# kdsB, 3-deoxy-manno-octulosonate cytidylyltransferase in Bacteroides thetaiotaomicron [Q8A9S0]

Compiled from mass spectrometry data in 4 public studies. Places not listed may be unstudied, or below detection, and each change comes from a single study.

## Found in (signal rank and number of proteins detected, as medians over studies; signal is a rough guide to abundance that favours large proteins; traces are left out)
cultured cells | rank 1100 of 1900 (4 studies, 740 to 1300)
cultured cells (Bacteroides thetaiotaomicron with Agathobacter rectalis) | rank 1300 of 2000 (1 study)

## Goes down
mucin vs glucose as sole carbon source, in Bacteroides thetaiotaomicron VPI-5482 cultures in minimal medium: 2.4x (n=3)
yeast protein vs glucose as sole carbon source, in Bacteroides thetaiotaomicron VPI-5482 cultures in minimal medium: 3.1x (n=3)